Title: Canis lupus GLO1, Lactoylglutathione lyase [J9NRV6]

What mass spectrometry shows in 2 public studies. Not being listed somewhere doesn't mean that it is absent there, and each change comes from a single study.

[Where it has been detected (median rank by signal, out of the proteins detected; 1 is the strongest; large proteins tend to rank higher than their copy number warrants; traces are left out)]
- endothelial colony-forming cells	rank 510 of 7200 (1 study)

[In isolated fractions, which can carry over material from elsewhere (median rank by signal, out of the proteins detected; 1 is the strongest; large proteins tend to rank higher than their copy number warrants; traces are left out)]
- ileum, mucus	rank 320 of 3100 (1 study)
- distal colon, mucus	rank 430 of 3600 (1 study)
- duodenum, mucus	rank 450 of 3300 (1 study)
- proximal colon, mucus	rank 440 of 3200 (1 study)
- jejunum, mucus	rank 500 of 3500 (1 study)
- cecum, mucus	rank 490 of 2700 (1 study)